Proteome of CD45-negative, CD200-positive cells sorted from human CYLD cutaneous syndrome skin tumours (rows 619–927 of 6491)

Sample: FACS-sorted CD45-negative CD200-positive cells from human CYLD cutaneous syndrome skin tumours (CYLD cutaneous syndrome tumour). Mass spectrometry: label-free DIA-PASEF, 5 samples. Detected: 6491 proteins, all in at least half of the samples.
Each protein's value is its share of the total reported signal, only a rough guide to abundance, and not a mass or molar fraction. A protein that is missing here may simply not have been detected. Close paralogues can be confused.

619. SEPTIN7 – Septin-7 [Q16181]	0.031%
620. SUCLG1 – Succinate--CoA ligase [ADP/GDP-forming] subunit alpha, mitochondrial [P53597]	0.031%
621. SSR4 – Translocon-associated protein subunit delta [P51571]	0.031%
622. RPS28 – Small ribosomal subunit protein eS28 [P62857]	0.031%
623. NFIX – Nuclear factor 1 X-type [Q14938]	0.031%
624. MAT2B – Methionine adenosyltransferase 2 subunit beta [Q9NZL9]	0.031%
625. BLVRB – Flavin reductase (NADPH) [P30043]	0.031%
626. LGALS3 – Galectin-3 [P17931]	0.031%
627. FAU – Ubiquitin-like FUBI-ribosomal protein eS30 fusion protein [P62861]	0.031%
628. LEMD2 – LEM domain-containing protein 2 [Q8NC56]	0.031%
629. RPL32 – Large ribosomal subunit protein eL32 [P62910]	0.03%
630. RPL5 – Large ribosomal subunit protein uL18 [P46777]	0.03%
631. SCO1 – Protein SCO1 homolog, mitochondrial [O75880]	0.03%
632. PSMB6 – Proteasome subunit beta type-6 [P28072]	0.03%
633. AGO1 – Protein argonaute-1 [Q9UL18]	0.03%
634. H1-1 – Histone H1.1 [Q02539]	0.03%
635. ADAR – Double-stranded RNA-specific adenosine deaminase [P55265]	0.03%
636. ALYREF – THO complex subunit 4 [Q86V81]	0.03%
637. HLA-A – HLA class I histocompatibility antigen, A alpha chain [P04439]	0.03%
638. DSTN – Destrin [P60981]	0.03%
639. GCDH – Glutaryl-CoA dehydrogenase, mitochondrial [Q92947]	0.03%
640. KRT7 – Keratin, type II cytoskeletal 7 [P08729]	0.03%
641. MYL9 – Myosin regulatory light polypeptide 9 [P24844]	0.03%
642. LSM2 – U6 snRNA-associated Sm-like protein LSm2 [Q9Y333]	0.03%
643. SRSF2 – Serine/arginine-rich splicing factor 2 [Q01130]	0.03%
644. ITIH2 – Inter-alpha-trypsin inhibitor heavy chain H2 [P19823]	0.03%
645. SRRT – Serrate RNA effector molecule homolog [Q9BXP5]	0.03%
646. SAFB – Scaffold attachment factor B1 [Q15424]	0.03%
647. CCT7 – T-complex protein 1 subunit eta [Q99832]	0.03%
648. NRM – Nurim [Q8IXM6]	0.03%
649. MAT2A – S-adenosylmethionine synthase isoform type-2 [P31153]	0.03%
650. NDUFS1 – NADH-ubiquinone oxidoreductase 75 kDa subunit, mitochondrial [P28331]	0.03%
651. UBTF – Nucleolar transcription factor 1 [P17480]	0.029%
652. CNPY2 – Protein canopy homolog 2 [Q9Y2B0]	0.029%
653. NDUFA12 – NADH dehydrogenase [ubiquinone] 1 alpha subcomplex subunit 12 [Q9UI09]	0.029%
654. DYNC1H1 – Cytoplasmic dynein 1 heavy chain 1 [Q14204]	0.029%
655. TXNDC17 – Thioredoxin domain-containing protein 17 [Q9BRA2]	0.029%
656. BPHL – Serine hydrolase BPHL [Q86WA6]	0.029%
657. FARSB – Phenylalanine--tRNA ligase beta subunit [Q9NSD9]	0.029%
658. NIPSNAP3A – Protein NipSnap homolog 3A [Q9UFN0]	0.029%
659. KGD4 – Alpha-ketoglutarate dehydrogenase component 4 [P82909]	0.029%
660. TARDBP – TAR DNA-binding protein 43 [Q13148]	0.029%
661. EMD – Emerin [P50402]	0.029%
662. PRPF6 – Pre-mRNA-processing factor 6 [O94906]	0.029%
663. GUSB – Beta-glucuronidase [P08236]	0.029%
664. SCARB2 – Lysosome membrane protein 2 [Q14108]	0.029%
665. SND1 – Staphylococcal nuclease domain-containing protein 1 [Q7KZF4]	0.029%
666. PCK2 – Phosphoenolpyruvate carboxykinase [GTP], mitochondrial [Q16822]	0.029%
667. CPSF6 – Cleavage and polyadenylation specificity factor subunit 6 [Q16630]	0.029%
668. PCMT1 – Protein-L-isoaspartate(D-aspartate) O-methyltransferase [P22061]	0.029%
669. ASAH1 – Acid ceramidase [Q13510]	0.029%
670. IMPDH2 – Inosine-5'-monophosphate dehydrogenase 2 [P12268]	0.028%
671. SART3 – Spliceosome associated factor 3, U4/U6 recycling protein [Q15020]	0.028%
672. ACTR2 – Actin-related protein 2 [P61160]	0.028%
673. SUB1 – Activated RNA polymerase II transcriptional coactivator p15 [P53999]	0.028%
674. YWHAB – 14-3-3 protein beta/alpha [P31946]	0.028%
675. DCAKD – Dephospho-CoA kinase domain-containing protein [Q8WVC6]	0.028%
676. NDUFB9 – NADH dehydrogenase [ubiquinone] 1 beta subcomplex subunit 9 [Q9Y6M9]	0.028%
677. SRSF9 – Serine/arginine-rich splicing factor 9 [Q13242]	0.028%
678. SF3A3 – Splicing factor 3A subunit 3 [Q12874]	0.028%
679. SFXN3 – Sideroflexin-3 [Q9BWM7]	0.028%
680. HMGCL – Hydroxymethylglutaryl-CoA lyase, mitochondrial [P35914]	0.028%
681. PC – Pyruvate carboxylase, mitochondrial [P11498]	0.028%
682. SEPTIN6/SEPTIN8/SEPTIN11 – Septin-6 [Q14141]	0.028%
683. PDLIM5 – PDZ and LIM domain protein 5 [Q96HC4]	0.028%
684. MAOA – Amine oxidase [flavin-containing] A [P21397]	0.028%
685. PRPF8 – Pre-mRNA-processing-splicing factor 8 [Q6P2Q9]	0.028%
686. MYO1C – Unconventional myosin-Ic [O00159]	0.028%
687. GGH – Gamma-glutamyl hydrolase [Q92820]	0.028%
688. CCT2 – T-complex protein 1 subunit beta [P78371]	0.028%
689. EIF2S3 – Eukaryotic translation initiation factor 2 subunit 3 [P41091]	0.027%
690. NLRX1 – NLR family member X1 [Q86UT6]	0.027%
691. DDX1 – ATP-dependent RNA helicase DDX1 [Q92499]	0.027%
692. TMED9 – Transmembrane emp24 domain-containing protein 9 [Q9BVK6]	0.027%
693. AK4 – Adenylate kinase 4, mitochondrial [P27144]	0.027%
694. CKMT1A – Creatine kinase U-type, mitochondrial [P12532]	0.027%
695. ARL6IP5 – PRA1 family protein 3 [O75915]	0.027%
696. SET – Protein SET [Q01105]	0.027%
697. RPL37A – Large ribosomal subunit protein eL43 [P61513]	0.027%
698. OTUB1 – Ubiquitin thioesterase OTUB1 [Q96FW1]	0.027%
699. SUMO1 – Small ubiquitin-related modifier 1 [P63165]	0.027%
700. CRTAP – Cartilage-associated protein [O75718]	0.027%
701. NDUFS8 – NADH dehydrogenase [ubiquinone] iron-sulfur protein 8, mitochondrial [O00217]	0.027%
702. PSMD11 – 26S proteasome non-ATPase regulatory subunit 11 [O00231]	0.027%
703. CHCHD3 – MICOS complex subunit MIC19 [Q9NX63]	0.027%
704. VAPA – Vesicle-associated membrane protein-associated protein A [Q9P0L0]	0.027%
705. STOML2 – Stomatin-like protein 2, mitochondrial [Q9UJZ1]	0.027%
706. UGGT1 – UDP-glucose:glycoprotein glucosyltransferase 1 [Q9NYU2]	0.027%
707. CAD – Multifunctional protein CAD [P27708]	0.027%
708. IDH3A – Isocitrate dehydrogenase [NAD] subunit alpha, mitochondrial [P50213]	0.027%
709. TOP2B – DNA topoisomerase 2-beta [Q02880]	0.027%
710. ARHGDIA – Rho GDP-dissociation inhibitor 1 [P52565]	0.027%
711. SLC25A4 – ADP/ATP translocase 1 [P12235]	0.027%
712. NCLN – BOS complex subunit NCLN [Q969V3]	0.027%
713. CALM1/CALM2/CALM3 – Calmodulin-1 [P0DP23]	0.026%
714. AP2M1 – AP-2 complex subunit mu [Q96CW1]	0.026%
715. RO60 – RNA-binding protein RO60 [P10155]	0.026%
716. NSFL1C – NSFL1 cofactor p47 [Q9UNZ2]	0.026%
717. FUBP3 – Far upstream element-binding protein 3 [Q96I24]	0.026%
718. TAGLN – Transgelin [Q01995]	0.026%
719. SRSF5 – Serine/arginine-rich splicing factor 5 [Q13243]	0.026%
720. TCOF1 – Treacle protein [Q13428]	0.026%
721. TMEM205 – Transmembrane protein 205 [Q6UW68]	0.026%
722. HSD17B4 – Peroxisomal multifunctional enzyme type 2 [P51659]	0.026%
723. G3BP1 – Ras GTPase-activating protein-binding protein 1 [Q13283]	0.026%
724. KIAA1217 – Sickle tail protein homolog [Q5T5P2]	0.026%
725. HSD17B12 – Very-long-chain 3-oxoacyl-CoA reductase [Q53GQ0]	0.026%
726. CYBRD1 – Plasma membrane ascorbate-dependent reductase CYBRD1 [Q53TN4]	0.026%
727. PRMT5 – Protein arginine N-methyltransferase 5 [O14744]	0.026%
728. CCT5 – T-complex protein 1 subunit epsilon [P48643]	0.026%
729. SERPINA3 – Alpha-1-antichymotrypsin [P01011]	0.026%
730. NDUFS7 – NADH dehydrogenase [ubiquinone] iron-sulfur protein 7, mitochondrial [O75251]	0.026%
731. CPSF7 – Cleavage and polyadenylation specificity factor subunit 7 [Q8N684]	0.026%
732. NARS1 – Asparagine--tRNA ligase, cytoplasmic [O43776]	0.025%
733. ATAD3A – ATPase family AAA domain-containing protein 3A [Q9NVI7]	0.025%
734. CAP1 – Adenylyl cyclase-associated protein 1 [Q01518]	0.025%
735. SMC3 – Structural maintenance of chromosomes protein 3 [Q9UQE7]	0.025%
736. PSME2 – Proteasome activator complex subunit 2 [Q9UL46]	0.025%
737. SLC25A22 – Mitochondrial glutamate carrier 1 [Q9H936]	0.025%
738. AP2B1 – AP-2 complex subunit beta [P63010]	0.025%
739. ANXA7 – Annexin A7 [P20073]	0.025%
740. B2M – Beta-2-microglobulin [P61769]	0.025%
741. RAB35 – Ras-related protein Rab-35 [Q15286]	0.025%
742. CEPT1 – Choline/ethanolaminephosphotransferase 1 [Q9Y6K0]	0.025%
743. SYNE2 – Nesprin-2 [Q8WXH0]	0.025%
744. NAP1L4 – Nucleosome assembly protein 1-like 4 [Q99733]	0.025%
745. PSMC3 – 26S proteasome regulatory subunit 6A [P17980]	0.025%
746. GAR1 – H/ACA ribonucleoprotein complex subunit 1 [Q9NY12]	0.025%
747. OXCT1 – Succinyl-CoA:3-ketoacid coenzyme A transferase 1, mitochondrial [P55809]	0.025%
748. PDXK – Pyridoxal kinase [O00764]	0.025%
749. GNA14/GNA11/GNAQ – Guanine nucleotide-binding protein subunit alpha-14 [O95837]	0.025%
750. RAB33B – Ras-related protein Rab-33B [Q9H082]	0.025%
751. BCKDHA – 2-oxoisovalerate dehydrogenase subunit alpha, mitochondrial [P12694]	0.025%
752. PRKAR2A – cAMP-dependent protein kinase type II-alpha regulatory subunit [P13861]	0.025%
753. CALD1 – Caldesmon [Q05682]	0.025%
754. FSCN1 – Fascin [Q16658]	0.025%
755. HDHD3 – Haloacid dehalogenase-like hydrolase domain-containing protein 3 [Q9BSH5]	0.025%
756. EPHX1 – Epoxide hydrolase 1 [P07099]	0.025%
757. ITGA3 – Integrin alpha-3 [P26006]	0.025%
758. FUS – RNA-binding protein FUS [P35637]	0.025%
759. MGST3 – Glutathione S-transferase 3, mitochondrial [O14880]	0.025%
760. RHOT1 – Mitochondrial Rho GTPase 1 [Q8IXI2]	0.025%
761. LYPLA1 – Acyl-protein thioesterase 1 [O75608]	0.025%
762. LASP1 – LIM and SH3 domain protein 1 [Q14847]	0.024%
763. ERH – Enhancer of rudimentary homolog [P84090]	0.024%
764. DIABLO – Diablo IAP-binding mitochondrial protein [Q9NR28]	0.024%
765. TAF15 – TATA-binding protein-associated factor 2N [Q92804]	0.024%
766. EIF4E – Eukaryotic translation initiation factor 4E [P06730]	0.024%
767. PSMC4 – 26S proteasome regulatory subunit 6B [P43686]	0.024%
768. HNRNPUL1 – Heterogeneous nuclear ribonucleoprotein U-like protein 1 [Q9BUJ2]	0.024%
769. ERAP1 – Endoplasmic reticulum aminopeptidase 1 [Q9NZ08]	0.024%
770. ERLIN1 – Erlin-1 [O75477]	0.024%
771. MYH10 – Myosin-10 [P35580]	0.024%
772. HDHD5 – Haloacid dehalogenase-like hydrolase domain-containing 5 [Q9BXW7]	0.024%
773. DNAJB1 – DnaJ homolog subfamily B member 1 [P25685]	0.024%
774. ACSS1 – Acetyl-coenzyme A synthetase 2-like, mitochondrial [Q9NUB1]	0.024%
775. HYOU1 – Hypoxia up-regulated protein 1 [Q9Y4L1]	0.024%
776. TOMM70 – Mitochondrial import receptor subunit TOM70 [O94826]	0.024%
777. SF3A1 – Splicing factor 3A subunit 1 [Q15459]	0.024%
778. NPEPPS – Puromycin-sensitive aminopeptidase [P55786]	0.024%
779. DEK – Protein DEK [P35659]	0.024%
780. HMGB2 – High mobility group protein B2 [P26583]	0.024%
781. PRMT1 – Protein arginine N-methyltransferase 1 [Q99873]	0.024%
782. TMLHE – Trimethyllysine dioxygenase, mitochondrial [Q9NVH6]	0.024%
783. SNRPA – U1 small nuclear ribonucleoprotein A [P09012]	0.024%
784. H6PD – GDH/6PGL endoplasmic bifunctional protein [O95479]	0.024%
785. PPT1 – Palmitoyl-protein thioesterase 1 [P50897]	0.024%
786. PHF5A – PHD finger-like domain-containing protein 5A [Q7RTV0]	0.024%
787. SCP2 – Sterol carrier protein 2 [P22307]	0.024%
788. TPR – Nucleoprotein TPR [P12270]	0.023%
789. BCAP31 – B-cell receptor-associated protein 31 [P51572]	0.023%
790. FKBP2 – Peptidyl-prolyl cis-trans isomerase FKBP2 [P26885]	0.023%
791. SFXN1 – Sideroflexin-1 [Q9H9B4]	0.023%
792. MAPK1 – Mitogen-activated protein kinase 1 [P28482]	0.023%
793. TOR1AIP1 – Torsin-1A-interacting protein 1 [Q5JTV8]	0.023%
794. CAT – Catalase [P04040]	0.023%
795. MCCC1 – Methylcrotonoyl-CoA carboxylase subunit alpha, mitochondrial [Q96RQ3]	0.023%
796. BRIX1 – Ribosome biogenesis protein BRX1 homolog [Q8TDN6]	0.023%
797. NDUFS2 – NADH dehydrogenase [ubiquinone] iron-sulfur protein 2, mitochondrial [O75306]	0.023%
798. OAT – Ornithine aminotransferase, mitochondrial [P04181]	0.023%
799. EGFR – Epidermal growth factor receptor [P00533]	0.023%
800. PDP1 – [Pyruvate dehydrogenase [acetyl-transferring]]-phosphatase 1, mitochondrial [Q9P0J1]	0.023%
801. PAFAH1B1 – Platelet-activating factor acetylhydrolase IB subunit beta [P43034]	0.023%
802. NOP2 – 28S rRNA (cytosine(4447)-C(5))-methyltransferase [P46087]	0.023%
803. NAXE – NAD(P)H-hydrate epimerase [Q8NCW5]	0.023%
804. CHID1 – Chitinase domain-containing protein 1 [Q9BWS9]	0.023%
805. PSMB1 – Proteasome subunit beta type-1 [P20618]	0.023%
806. REXO2 – Oligoribonuclease, mitochondrial [Q9Y3B8]	0.023%
807. RPL38 – Large ribosomal subunit protein eL38 [P63173]	0.023%
808. DDAH2 – Putative hydrolase DDAH2 [O95865]	0.023%
809. FLOT2 – Flotillin-2 [Q14254]	0.023%
810. PSMC5 – 26S proteasome regulatory subunit 8 [P62195]	0.023%
811. KYAT3 – Kynurenine--oxoglutarate transaminase 3 [Q6YP21]	0.022%
812. NDUFC2 – NADH dehydrogenase [ubiquinone] 1 subunit C2 [O95298]	0.022%
813. TSN – Translin [Q15631]	0.022%
814. PSMD8 – 26S proteasome non-ATPase regulatory subunit 8 [P48556]	0.022%
815. SNTB2 – Beta-2-syntrophin [Q13425]	0.022%
816. NME2 – Nucleoside diphosphate kinase B [P22392]	0.022%
817. LAMTOR1 – Ragulator complex protein LAMTOR1 [Q6IAA8]	0.022%
818. BDH1 – D-beta-hydroxybutyrate dehydrogenase, mitochondrial [Q02338]	0.022%
819. CUTA – Protein CutA [O60888]	0.022%
820. ATAD3B/ATAD3A – ATPase family AAA domain-containing protein 3B [Q5T9A4]	0.022%
821. FAM162A – Protein FAM162A [Q96A26]	0.022%
822. MAGOH/MAGOHB – Protein mago nashi homolog [P61326]	0.022%
823. ANP32B – Acidic leucine-rich nuclear phosphoprotein 32 family member B [Q92688]	0.022%
824. SF3B1 – Splicing factor 3B subunit 1 [O75533]	0.022%
825. PDLIM4 – PDZ and LIM domain protein 4 [P50479]	0.022%
826. EZR – Ezrin [P15311]	0.022%
827. ADRM1 – Proteasomal ubiquitin receptor ADRM1 [Q16186]	0.022%
828. HACD3 – Very-long-chain (3R)-3-hydroxyacyl-CoA dehydratase 3 [Q9P035]	0.022%
829. PSMA3 – Proteasome subunit alpha type-3 [P25788]	0.022%
830. NDUFB10 – NADH dehydrogenase [ubiquinone] 1 beta subcomplex subunit 10 [O96000]	0.022%
831. PPP1R12A – Protein phosphatase 1 regulatory subunit 12A [O14974]	0.022%
832. KARS1 – Lysine--tRNA ligase [Q15046]	0.022%
833. PAICS – Bifunctional phosphoribosylaminoimidazole carboxylase/phosphoribosylaminoimidazole succinocarboxamide synthetase [P22234]	0.022%
834. MARCKS – Myristoylated alanine-rich C-kinase substrate [P29966]	0.022%
835. PSMB2 – Proteasome subunit beta type-2 [P49721]	0.022%
836. PCNA – Proliferating cell nuclear antigen [P12004]	0.022%
837. OLA1 – Obg-like ATPase 1 [Q9NTK5]	0.022%
838. CBX1 – Chromobox protein homolog 1 [P83916]	0.022%
839. GSTK1 – Glutathione S-transferase kappa 1 [Q9Y2Q3]	0.022%
840. CLK2 – Dual specificity protein kinase CLK2 [P49760]	0.022%
841. FLOT1 – Flotillin-1 [O75955]	0.022%
842. UBE2N – Ubiquitin-conjugating enzyme E2 N [P61088]	0.022%
843. PSPC1 – Paraspeckle component 1 [Q8WXF1]	0.022%
844. VAPB – Vesicle-associated membrane protein-associated protein B/C [O95292]	0.022%
845. MT-ATP6 – ATP synthase F(0) complex subunit a [P00846]	0.021%
846. IL4I1 – L-amino-acid oxidase [Q96RQ9]	0.021%
847. EIF3A – Eukaryotic translation initiation factor 3 subunit A [Q14152]	0.021%
848. DSG2 – Desmoglein-2 [Q14126]	0.021%
849. STMN1 – Stathmin [P16949]	0.021%
850. RBM8A – RNA-binding protein 8A [Q9Y5S9]	0.021%
851. RDH14 – Retinol dehydrogenase 14 [Q9HBH5]	0.021%
852. DES – Desmin [P17661]	0.021%
853. TOP2A/TOP2B – DNA topoisomerase 2-alpha [P11388]	0.021%
854. OPA1 – Dynamin-like GTPase OPA1, mitochondrial [O60313]	0.021%
855. NDUFV1 – NADH dehydrogenase [ubiquinone] flavoprotein 1, mitochondrial [P49821]	0.021%
856. ALDH18A1 – Delta-1-pyrroline-5-carboxylate synthase [P54886]	0.021%
857. RAD21 – Double-strand-break repair protein rad21 homolog [O60216]	0.021%
858. NIF3L1 – NIF3-like protein 1 [Q9GZT8]	0.021%
859. ERGIC1 – Endoplasmic reticulum-Golgi intermediate compartment protein 1 [Q969X5]	0.021%
860. PSMD3 – 26S proteasome non-ATPase regulatory subunit 3 [O43242]	0.021%
861. RBM39 – RNA-binding protein 39 [Q14498]	0.021%
862. MBNL1 – Muscleblind-like protein 1 [Q9NR56]	0.021%
863. PURB – Transcriptional regulator protein Pur-beta [Q96QR8]	0.021%
864. SSRP1 – FACT complex subunit SSRP1 [Q08945]	0.021%
865. RAD50 – DNA repair protein RAD50 [Q92878]	0.021%
866. PSMD13 – 26S proteasome non-ATPase regulatory subunit 13 [Q9UNM6]	0.021%
867. NADK2 – NAD kinase 2, mitochondrial [Q4G0N4]	0.021%
868. AKR1C3/AKR1C1 – Aldo-keto reductase family 1 member C3 [P42330]	0.021%
869. ATP2A2 – Sarcoplasmic/endoplasmic reticulum calcium ATPase 2 [P16615]	0.021%
870. COPA – Coatomer subunit alpha [P53621]	0.021%
871. PSMC6 – 26S proteasome regulatory subunit 10B [P62333]	0.021%
872. VARS1 – Valine--tRNA ligase [P26640]	0.021%
873. ATIC – Bifunctional purine biosynthesis protein ATIC [P31939]	0.021%
874. NASP – Nuclear autoantigenic sperm protein [P49321]	0.021%
875. BLMH – Bleomycin hydrolase [Q13867]	0.021%
876. GNS – N-acetylglucosamine-6-sulfatase [P15586]	0.021%
877. ATP6V0A1 – V-type proton ATPase 116 kDa subunit a 1 [Q93050]	0.021%
878. STIP1 – Stress-induced-phosphoprotein 1 [P31948]	0.021%
879. DBT – Lipoamide acyltransferase component of branched-chain alpha-keto acid dehydrogenase complex, mitochondrial [P11182]	0.021%
880. PRPF31 – U4/U6 small nuclear ribonucleoprotein Prp31 [Q8WWY3]	0.021%
881. VTA1 – Vacuolar protein sorting-associated protein VTA1 homolog [Q9NP79]	0.021%
882. ETV6 – Transcription factor ETV6 [P41212]	0.021%
883. RPRD1B – Regulation of nuclear pre-mRNA domain-containing protein 1B [Q9NQG5]	0.021%
884. ISYNA1 – Inositol-3-phosphate synthase 1 [Q9NPH2]	0.021%
885. EPRS1 – Bifunctional glutamate/proline--tRNA ligase [P07814]	0.021%
886. CLIC1 – Chloride intracellular channel protein 1 [O00299]	0.02%
887. CAPZA1 – F-actin-capping protein subunit alpha-1 [P52907]	0.02%
888. GLYR1 – Cytokine-like nuclear factor N-PAC [Q49A26]	0.02%
889. DHRS4 – Dehydrogenase/reductase SDR family member 4 [Q9BTZ2]	0.02%
890. STT3A – Dolichyl-diphosphooligosaccharide--protein glycosyltransferase subunit STT3A [P46977]	0.02%
891. LRRC8D – Volume-regulated anion channel subunit LRRC8D [Q7L1W4]	0.02%
892. WDR77 – Methylosome protein WDR77 [Q9BQA1]	0.02%
893. SNRPB2 – U2 small nuclear ribonucleoprotein B'' [P08579]	0.02%
894. BLVRA – Biliverdin reductase A [P53004]	0.02%
895. EIF2S1 – Eukaryotic translation initiation factor 2 subunit 1 [P05198]	0.02%
896. GSTT1 – Glutathione S-transferase theta-1 [P30711]	0.02%
897. RING1 – E3 ubiquitin-protein ligase RING1 [Q06587]	0.02%
898. PLGRKT – Plasminogen receptor (KT) [Q9HBL7]	0.02%
899. EPDR1 – Mammalian ependymin-related protein 1 [Q9UM22]	0.02%
900. DGLUCY – D-glutamate cyclase, mitochondrial [Q7Z3D6]	0.02%
901. RAB10 – Ras-related protein Rab-10 [P61026]	0.02%
902. EIF4G2 – Eukaryotic translation initiation factor 4 gamma 2 [P78344]	0.02%
903. TP63 – Tumor protein 63 [Q9H3D4]	0.02%
904. TAP2 – Antigen peptide transporter 2 [Q03519]	0.02%
905. GET3 – ATPase GET3 [O43681]	0.02%
906. ITGA6 – Integrin alpha-6 [P23229]	0.02%
907. ARL8A/ARL8B – ADP-ribosylation factor-like protein 8A [Q96BM9]	0.02%
908. NAPA – Alpha-soluble NSF attachment protein [P54920]	0.02%
909. PDLIM7 – PDZ and LIM domain protein 7 [Q9NR12]	0.02%
910. RAB6A/RAB6B – Ras-related protein Rab-6A [P20340]	0.02%
911. NME3 – Nucleoside diphosphate kinase 3 [Q13232]	0.02%
912. PSMC2 – 26S proteasome regulatory subunit 7 [P35998]	0.02%
913. PLS3 – Plastin-3 [P13797]	0.02%
914. PSMD14 – 26S proteasome non-ATPase regulatory subunit 14 [O00487]	0.02%
915. HNRNPH2 – Heterogeneous nuclear ribonucleoprotein H2 [P55795]	0.02%
916. PKP3 – Plakophilin-3 [Q9Y446]	0.02%
917. PPP1CB – Serine/threonine-protein phosphatase PP1-beta catalytic subunit [P62140]	0.02%
918. MYBBP1A – Myb-binding protein 1A [Q9BQG0]	0.02%
919. SARS2 – Serine--tRNA ligase, mitochondrial [Q9NP81]	0.02%
920. TXNDC12 – Thioredoxin domain-containing protein 12 [O95881]	0.02%
921. HUWE1 – E3 ubiquitin-protein ligase HUWE1 [Q7Z6Z7]	0.02%
922. ACTL6A – Actin-like protein 6A [O96019]	0.02%
923. LMAN2 – Vesicular integral-membrane protein VIP36 [Q12907]	0.02%
924. MACROD1 – ADP-ribose glycohydrolase MACROD1 [Q9BQ69]	0.02%
925. SAMM50 – Sorting and assembly machinery component 50 homolog [Q9Y512]	0.02%
926. SON – Protein SON [P18583]	0.019%
927. CAVIN1 – Caveolae-associated protein 1 [Q6NZI2]	0.019%